== Protein content of FACS-sorted transformed human M1B26 breast epithelial cells grown alone (rows 1–300 of 7209) ==

M1B26 is an in-house derivative of the MCF10A mammary epithelial line that models the earliest stages of breast cell transformation. Green-labelled M1B26 cells were grown alone and recovered by fluorescence-activated cell sorting before whole-cell proteome analysis. In the study these cells act as donors that send material, including the BMP receptor BMPR1b, through tunneling nanotubes to neighbouring normal cells.

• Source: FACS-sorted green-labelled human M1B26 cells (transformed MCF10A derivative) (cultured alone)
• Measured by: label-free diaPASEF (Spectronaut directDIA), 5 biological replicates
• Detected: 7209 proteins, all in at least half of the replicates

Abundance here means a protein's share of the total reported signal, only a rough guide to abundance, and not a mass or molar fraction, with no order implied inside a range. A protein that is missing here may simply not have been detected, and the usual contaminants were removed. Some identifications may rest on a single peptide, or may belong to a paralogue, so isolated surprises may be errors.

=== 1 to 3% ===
• ACTB Actin, cytoplasmic 1 [P60709]
• H4C1 Histone H4 [P62805]

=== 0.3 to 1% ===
• ALDOA Fructose-bisphosphate aldolase A [P04075]
• ANXA2 Annexin A2 [P07355]
• ATP5F1A ATP synthase F(1) complex subunit alpha, mitochondrial [P25705]
• CCT8 T-complex protein 1 subunit theta [P50990]
• EEF2 Elongation factor 2 [P13639]
• ENO1 Alpha-enolase [P06733]
• H1-4 Histone H1.4 [P10412]
• H1-5 Histone H1.5 [P16401]
• H2AC11/H2AC20/H2AC18/… Histone H2A type 1 [P0C0S8]
• H2BC12/H2BC5/H2BC4/… Histone H2B type 1-K [O60814]
• H3C1/H3-4/H3C15 Histone H3.1 [P68431]
• HNRNPA2B1 Heterogeneous nuclear ribonucleoproteins A2/B1 [P22626]
• HSP90AA1 Heat shock protein HSP 90-alpha [P07900]
• HSP90AB1 Heat shock protein HSP 90-beta [P08238]
• HSPA1A/HSPA1B Heat shock 70 kDa protein 1A [P0DMV8]
• HSPA8 Heat shock cognate 71 kDa protein [P11142]
• HSPD1 60 kDa heat shock protein, mitochondrial [P10809]
• HSPE1 10 kDa heat shock protein, mitochondrial [P61604]
• KRT18 Keratin, type I cytoskeletal 18 [P05783]
• LDHA L-lactate dehydrogenase A chain [P00338]
• LDHB L-lactate dehydrogenase B chain [P07195]
• NCL Nucleolin [P19338]
• NME2 Nucleoside diphosphate kinase B [P22392]
• PFN1 Profilin-1 [P07737]
• PKM Pyruvate kinase PKM [P14618]
• PPIA Peptidyl-prolyl cis-trans isomerase A [P62937]
• PRDX1 Peroxiredoxin-1 [Q06830]
• PRDX6 Peroxiredoxin-6 [P30041]
• RACK1 Small ribosomal subunit protein RACK1 [P63244]
• RPS27A Ubiquitin-ribosomal protein eS31 fusion protein [P62979]
• RPSA Small ribosomal subunit protein uS2 [P08865]
• TUBA1B Tubulin alpha-1B chain [P68363]
• TXN Thioredoxin [P10599]
• VIM Vimentin [P08670]
• YWHAB 14-3-3 protein beta/alpha [P31946]
• YWHAZ 14-3-3 protein zeta/delta [P63104]

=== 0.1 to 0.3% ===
• ACLY ATP-citrate synthase [P53396]
• ACTN4 Alpha-actinin-4 [O43707]
• AHCY Adenosylhomocysteinase [P23526]
• AHNAK Neuroblast differentiation-associated protein AHNAK [Q09666]
• ANXA1 Annexin A1 [P04083]
• ARF1 ADP-ribosylation factor 1 [P84077]
• ATP1A1 Sodium/potassium-transporting ATPase subunit alpha-1 [P05023]
• ATP5F1B ATP synthase F(1) complex subunit beta, mitochondrial [P06576]
• ATP5PO ATP synthase peripheral stalk subunit OSCP, mitochondrial [P48047]
• CANX Calnexin [P27824]
• CCT2 T-complex protein 1 subunit beta [P78371]
• CCT3 T-complex protein 1 subunit gamma [P49368]
• CCT4 T-complex protein 1 subunit delta [P50991]
• CCT5 T-complex protein 1 subunit epsilon [P48643]
• CCT6A T-complex protein 1 subunit zeta [P40227]
• CCT7 T-complex protein 1 subunit eta [Q99832]
• CFL1 Cofilin-1 [P23528]
• CFL2 Cofilin-2 [Q9Y281]
• CLTC Clathrin heavy chain 1 [Q00610]
• CS Citrate synthase, mitochondrial [O75390]
• DDX5 Probable ATP-dependent RNA helicase DDX5 [P17844]
• EEF1A1 Elongation factor 1-alpha 1 [P68104]
• EEF1B2 Elongation factor 1-beta [P24534]
• EFTUD2 116 kDa U5 small nuclear ribonucleoprotein component [Q15029]
• EIF4A1 Eukaryotic initiation factor 4A-I [P60842]
• EIF5A Eukaryotic translation initiation factor 5A-1 [P63241]
• FASN Fatty acid synthase [P49327]
• FBL rRNA 2'-O-methyltransferase fibrillarin [P22087]
• FDPS Farnesyl pyrophosphate synthase [P14324]
• FSCN1 Fascin [Q16658]
• GAPDH Glyceraldehyde-3-phosphate dehydrogenase [P04406]
• GOT2 Aspartate aminotransferase, mitochondrial [P00505]
• GPI Glucose-6-phosphate isomerase [P06744]
• GSTP1 Glutathione S-transferase P [P09211]
• H1-1 Histone H1.1 [Q02539]
• H2AZ1/H2AZ2 Histone H2A.Z [P0C0S5]
• H2BC11/H2BC17/H2BC3/… Histone H2B type 1-J [P06899]
• HADHB Trifunctional enzyme subunit beta, mitochondrial [P55084]
• HNRNPA1 Heterogeneous nuclear ribonucleoprotein A1 [P09651]
• HNRNPC Heterogeneous nuclear ribonucleoproteins C1/C2 [P07910]
• HNRNPD Heterogeneous nuclear ribonucleoprotein D0 [Q14103]
• HNRNPK Heterogeneous nuclear ribonucleoprotein K [P61978]
• HNRNPLL Heterogeneous nuclear ribonucleoprotein L-like [Q8WVV9]
• HNRNPR Heterogeneous nuclear ribonucleoprotein R [O43390]
• HNRNPU Heterogeneous nuclear ribonucleoprotein U [Q00839]
• HSP90B1 Endoplasmin [P14625]
• HSPA4 Heat shock 70 kDa protein 4 [P34932]
• HSPA5 Endoplasmic reticulum chaperone BiP [P11021]
• HSPA9 Stress-70 protein, mitochondrial [P38646]
• KRT7 Keratin, type II cytoskeletal 7 [P08729]
• KRT8 Keratin, type II cytoskeletal 8 [P05787]
• LMNA Prelamin-A/C [P02545]
• LRRC59 Leucine-rich repeat-containing protein 59 [Q96AG4]
• MACROH2A1 Core histone macro-H2A.1 [O75367]
• MDH1 Malate dehydrogenase, cytoplasmic [P40925]
• MDH2 Malate dehydrogenase, mitochondrial [P40926]
• MIF Macrophage migration inhibitory factor [P14174]
• MT-CO2 Cytochrome c oxidase subunit 2 [P00403]
• MYH9 Myosin-9 [P35579]
• NNMT Nicotinamide N-methyltransferase [P40261]
• NONO Non-POU domain-containing octamer-binding protein [Q15233]
• NUDT19 Acyl-coenzyme A diphosphatase NUDT19 [A8MXV4]
• P4HB Protein disulfide-isomerase [P07237]
• PA2G4 Proliferation-associated protein 2G4 [Q9UQ80]
• PAICS Bifunctional phosphoribosylaminoimidazole carboxylase/phosphoribosylaminoimidazole succinocarboxamide synthetase [P22234]
• PARK7 Parkinson disease protein 7 [Q99497]
• PARP1 Poly [ADP-ribose] polymerase 1 [P09874]
• PCBP2 Poly(rC)-binding protein 2 [Q15366]
• PDIA3 Protein disulfide-isomerase A3 [P30101]
• PEBP1 Phosphatidylethanolamine-binding protein 1 [P30086]
• PGK1 Phosphoglycerate kinase 1 [P00558]
• PHB1 Prohibitin 1 [P35232]
• PHB2 Prohibitin-2 [Q99623]
• PLEC Plectin [Q15149]
• PPIB Peptidyl-prolyl cis-trans isomerase B [P23284]
• PRDX2 Peroxiredoxin-2 [P32119]
• PSMA1 Proteasome subunit alpha type-1 [P25786]
• PYGM Glycogen phosphorylase, muscle form [P11217]
• RAN GTP-binding nuclear protein Ran [P62826]
• RPL10 Large ribosomal subunit protein uL16 [P27635]
• RPL10A Large ribosomal subunit protein uL1 [P62906]
• RPL11 Large ribosomal subunit protein uL5 [P62913]
• RPL12 Large ribosomal subunit protein uL11 [P30050]
• RPL13 Large ribosomal subunit protein eL13 [P26373]
• RPL13A Large ribosomal subunit protein uL13 [P40429]
• RPL14 Large ribosomal subunit protein eL14 [P50914]
• RPL15 Large ribosomal subunit protein eL15 [P61313]
• RPL17 Large ribosomal subunit protein uL22 [P18621]
• RPL18 Large ribosomal subunit protein eL18 [Q07020]
• RPL21 Large ribosomal subunit protein eL21 [P46778]
• RPL22 Large ribosomal subunit protein eL22 [P35268]
• RPL23A Large ribosomal subunit protein uL23 [P62750]
• RPL26 Large ribosomal subunit protein uL24 [P61254]
• RPL27A Large ribosomal subunit protein uL15 [P46776]
• RPL3 Large ribosomal subunit protein uL3 [P39023]
• RPL30 Large ribosomal subunit protein eL30 [P62888]
• RPL31 Large ribosomal subunit protein eL31 [P62899]
• RPL35 Large ribosomal subunit protein uL29 [P42766]
• RPL35A Large ribosomal subunit protein eL33 [P18077]
• RPL7 Large ribosomal subunit protein uL30 [P18124]
• RPL7A Large ribosomal subunit protein eL8 [P62424]
• RPL8 Large ribosomal subunit protein uL2 [P62917]
• RPLP0 Large ribosomal subunit protein uL10 [P05388]
• RPLP2 Large ribosomal subunit protein P2 [P05387]
• RPN1 Dolichyl-diphosphooligosaccharide--protein glycosyltransferase subunit 1 [P04843]
• RPS11 Small ribosomal subunit protein uS17 [P62280]
• RPS13 Small ribosomal subunit protein uS15 [P62277]
• RPS14 Small ribosomal subunit protein uS11 [P62263]
• RPS15A Small ribosomal subunit protein uS8 [P62244]
• RPS18 Small ribosomal subunit protein uS13 [P62269]
• RPS19 Small ribosomal subunit protein eS19 [P39019]
• RPS20 Small ribosomal subunit protein uS10 [P60866]
• RPS23 Small ribosomal subunit protein uS12 [P62266]
• RPS25 Small ribosomal subunit protein eS25 [P62851]
• RPS26/RPS26P11 Small ribosomal subunit protein eS26 [P62854]
• RPS3 Small ribosomal subunit protein uS3 [P23396]
• RPS3A Small ribosomal subunit protein eS1 [P61247]
• RPS4X Small ribosomal subunit protein eS4, X isoform [P62701]
• RPS6 Small ribosomal subunit protein eS6 [P62753]
• RPS9 Small ribosomal subunit protein uS4 [P46781]
• RUVBL2 RuvB-like 2 [Q9Y230]
• S100A6 Protein S100-A6 [P06703]
• SERPINB5 Serpin B5 [P36952]
• SET Protein SET [Q01105]
• SFN 14-3-3 protein sigma [P31947]
• SHMT2 Serine hydroxymethyltransferase, mitochondrial [P34897]
• SLC25A3 Solute carrier family 25 member 3 [Q00325]
• SLC25A5 ADP/ATP translocase 2 [P05141]
• SLC3A2 Amino acid transporter heavy chain SLC3A2 [P08195]
• SLC7A5 Large neutral amino acids transporter small subunit 1 [Q01650]
• STIP1 Stress-induced-phosphoprotein 1 [P31948]
• TAGLN2 Transgelin-2 [P37802]
• TALDO1 Transaldolase [P37837]
• TCP1 T-complex protein 1 subunit alpha [P17987]
• TKT Transketolase [P29401]
• TPI1 Triosephosphate isomerase [P60174]
• TPM2 Tropomyosin beta chain [P07951]
• TRAP1 Heat shock protein 75 kDa, mitochondrial [Q12931]
• TUBB Tubulin beta chain [P07437]
• TUBB4B Tubulin beta-4B chain [P68371]
• VCP Transitional endoplasmic reticulum ATPase [P55072]
• VDAC1 Non-selective voltage-gated ion channel VDAC1 [P21796]
• VDAC2 Non-selective voltage-gated ion channel VDAC2 [P45880]
• XRCC6 X-ray repair cross-complementing protein 6 [P12956]
• YWHAE 14-3-3 protein epsilon [P62258]

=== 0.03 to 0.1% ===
• ACAA2 3-ketoacyl-CoA thiolase, mitochondrial [P42765]
• ACAT1 Acetyl-CoA acetyltransferase, mitochondrial [P24752]
• AK2 Adenylate kinase 2, mitochondrial [P54819]
• ANXA5 Annexin A5 [P08758]
• APRT Adenine phosphoribosyltransferase [P07741]
• ATP5PB ATP synthase peripheral stalk subunit b, mitochondrial [P24539]
• BSG Basigin [P35613]
• C1QBP Complement component 1 Q subcomponent-binding protein, mitochondrial [Q07021]
• CACYBP Calcyclin-binding protein [Q9HB71]
• CALR Calreticulin [P27797]
• CLIC1 Chloride intracellular channel protein 1 [O00299]
• CLTCL1 Clathrin heavy chain 2 [P53675]
• COX4I1 Cytochrome c oxidase subunit 4 isoform 1, mitochondrial [P13073]
• COX6C Cytochrome c oxidase subunit 6C [P09669]
• CTSD Cathepsin D [P07339]
• DARS1 Aspartate--tRNA ligase, cytoplasmic [P14868]
• DDX21 Nucleolar RNA helicase 2 [Q9NR30]
• DDX39A ATP-dependent RNA helicase DDX39A [O00148]
• DDX3X ATP-dependent RNA helicase DDX3X [O00571]
• DHX9 ATP-dependent RNA helicase A [Q08211]
• DPP8 Dipeptidyl peptidase 8 [Q6V1X1]
• DPYSL2 Dihydropyrimidinase-related protein 2 [Q16555]
• DSTN Destrin [P60981]
• DUSP7 Dual specificity protein phosphatase 7 [Q16829]
• EEF1D Elongation factor 1-delta [P29692]
• EEF1G Elongation factor 1-gamma [P26641]
• EIF2S1 Eukaryotic translation initiation factor 2 subunit 1 [P05198]
• EIF4A3 Eukaryotic initiation factor 4A-III [P38919]
• ENO2 Gamma-enolase [P09104]
• EZR Ezrin [P15311]
• FAU Ubiquitin-like FUBI-ribosomal protein eS30 fusion protein [P62861]
• FH Fumarate hydratase, mitochondrial [P07954]
• FKBP4 Peptidyl-prolyl cis-trans isomerase FKBP4 [Q02790]
• FKBP5 Peptidyl-prolyl cis-trans isomerase FKBP5 [Q13451]
• FLNA Filamin-A [P21333]
• FLNB Filamin-B [O75369]
• FMO4 Dimethylaniline monooxygenase [N-oxide-forming] 4 [P31512]
• GART Trifunctional purine biosynthetic protein adenosine-3 [P22102]
• GDI2 Rab GDP dissociation inhibitor beta [P50395]
• GSTO1 Glutathione S-transferase omega-1 [P78417]
• H3-7 Histone H3-7 [Q5TEC6]
• HADHA Trifunctional enzyme subunit alpha, mitochondrial [P40939]
• HINT1 Adenosine 5'-monophosphoramidase HINT1 [P49773]
• HMGB3 High mobility group protein B3 [O15347]
• HNRNPA3 Heterogeneous nuclear ribonucleoprotein A3 [P51991]
• HNRNPAB Heterogeneous nuclear ribonucleoprotein A/B [Q99729]
• HNRNPF Heterogeneous nuclear ribonucleoprotein F [P52597]
• HNRNPL Heterogeneous nuclear ribonucleoprotein L [P14866]
• HNRNPM Heterogeneous nuclear ribonucleoprotein M [P52272]
• HSP90AB4P Putative heat shock protein HSP 90-beta 4 [Q58FF6]
• HSPB1 Heat shock protein beta-1 [P04792]
• IARS1 Isoleucine--tRNA ligase, cytoplasmic [P41252]
• IMPDH2 Inosine-5'-monophosphate dehydrogenase 2 [P12268]
• ITGB1 Integrin beta-1 [P05556]
• ITGB4 Integrin beta-4 [P16144]
• LASP1 LIM and SH3 domain protein 1 [Q14847]
• LMNB1 Lamin-B1 [P20700]
• LRPPRC Leucine-rich PPR motif-containing protein, mitochondrial [P42704]
• MATR3 Matrin-3 [P43243]
• MSN Moesin [P26038]
• MTHFD1 C-1-tetrahydrofolate synthase, cytoplasmic [P11586]
• MYH10 Myosin-10 [P35580]
• NAMPT Nicotinamide phosphoribosyltransferase [P43490]
• NME1 Nucleoside diphosphate kinase A [P15531]
• NPM1 Nucleophosmin [P06748]
• NQO1 NAD(P)H dehydrogenase [quinone] 1 [P15559]
• OLA1 Obg-like ATPase 1 [Q9NTK5]
• PABPC1 Polyadenylate-binding protein 1 [P11940]
• PDIA6 Protein disulfide-isomerase A6 [Q15084]
• PGAM1 Phosphoglycerate mutase 1 [P18669]
• PGD 6-phosphogluconate dehydrogenase, decarboxylating [P52209]
• PRKCSH Glucosidase 2 subunit beta [P14314]
• PSMA7 Proteasome subunit alpha type-7 [O14818]
• PTGES3 Prostaglandin E synthase 3 [Q15185]
• PYGB Glycogen phosphorylase, brain form [P11216]
• RAB11A Ras-related protein Rab-11A [P62491]
• RAB5B Ras-related protein Rab-5B [P61020]
• RAB7A Ras-related protein Rab-7a [P51149]
• RAC1 Ras-related C3 botulinum toxin substrate 1 [P63000]
• RAD23B UV excision repair protein RAD23 homolog B [P54727]
• RAP1B Ras-related protein Rap-1b [P61224]
• RBMX RNA-binding motif protein, X chromosome [P38159]
• RDX Radixin [P35241]
• RHOC Rho-related GTP-binding protein RhoC [P08134]
• RNH1 Ribonuclease inhibitor [P13489]
• RPL23 Large ribosomal subunit protein uL14 [P62829]
• RPL27 Large ribosomal subunit protein eL27 [P61353]
• RPL28 Large ribosomal subunit protein eL28 [P46779]
• RPL34 Large ribosomal subunit protein eL34 [P49207]
• RPL36 Large ribosomal subunit protein eL36 [Q9Y3U8]
• RPL5 Large ribosomal subunit protein uL18 [P46777]
• RPS10 Small ribosomal subunit protein eS10 [P46783]
• RPS16 Small ribosomal subunit protein uS9 [P62249]
• RPS2 Small ribosomal subunit protein uS5 [P15880]
• RPS27L Ribosomal protein eS27-like [Q71UM5]
• RPS5 Small ribosomal subunit protein uS7 [P46782]
• RPS7 Small ribosomal subunit protein eS7 [P62081]
• RPS8 Small ribosomal subunit protein eS8 [P62241]
• RTN4 Reticulon-4 [Q9NQC3]
• RUVBL1 RuvB-like 1 [Q9Y265]
• SERBP1 SERPINE1 mRNA-binding protein 1 [Q8NC51]
• SFPQ Splicing factor, proline- and glutamine-rich [P23246]
• SLC16A3 Monocarboxylate transporter 4 [O15427]
• SLC25A4 ADP/ATP translocase 1 [P12235]
• SNRPD3 Small nuclear ribonucleoprotein Sm D3 [P62318]
• SOD2 Superoxide dismutase [Mn], mitochondrial [P04179]
• SRSF1 Serine/arginine-rich splicing factor 1 [Q07955]
• SRSF2 Serine/arginine-rich splicing factor 2 [Q01130]
• SRSF7 Serine/arginine-rich splicing factor 7 [Q16629]
• ST13 Hsc70-interacting protein [P50502]
• TPM3 Tropomyosin alpha-3 chain [P06753]
• TUFM Elongation factor Tu, mitochondrial [P49411]
• UBA1 Ubiquitin-like modifier-activating enzyme 1 [P22314]
• UQCRC1 Cytochrome b-c1 complex subunit 1, mitochondrial [P31930]
• UQCRFS1 Cytochrome b-c1 complex subunit Rieske, mitochondrial [P47985]
• XRCC5 X-ray repair cross-complementing protein 5 [P13010]
• YWHAG 14-3-3 protein gamma [P61981]

Glycolytic enzymes, heat-shock chaperones and histones head the ranking, typical of cultured proliferating epithelial cells. Fatty acid synthase appears among the most abundant proteins.